**PF3D7_1409400 (COPI associated protein) in Plasmodium falciparum**

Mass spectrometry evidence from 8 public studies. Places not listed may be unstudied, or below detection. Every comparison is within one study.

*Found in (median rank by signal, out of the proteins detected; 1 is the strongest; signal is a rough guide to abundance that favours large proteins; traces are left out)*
  gametocytes; rank 500 of 4300 (1 study)
  cultured cells; rank 690 of 3500 (3 studies, 280 to 940)
  cultured cells (Plasmodium falciparum with Homo sapiens); rank 660 of 2500 (1 study)
  stage V gametocytes; rank 1000 of 2300 (1 study)
  asexual blood stage (Plasmodium falciparum with Homo sapiens); rank 2700 of 5900 (1 study)

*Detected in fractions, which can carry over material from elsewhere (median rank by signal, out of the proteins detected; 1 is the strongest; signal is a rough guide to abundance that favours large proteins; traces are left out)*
  gametocytes, 25-35% sucrose fraction; rank 120 of 1600 (1 study)
  gametocytes, 35-45% sucrose fraction; rank 170 of 1700 (1 study)
  gametocytes, 45-60% sucrose fraction; rank 220 of 1700 (1 study)

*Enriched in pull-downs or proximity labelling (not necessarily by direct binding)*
  PhIL1-BirA-GFP with biotin vs wild-type 3D7 with biotin, in streptavidin pull-downs from Plasmodium falciparum PfPhIL1-BirA-GFP blood-stage parasites vs streptavidin pull-downs from Plasmodium falciparum 3D7 blood-stage parasites: 2× (n=2)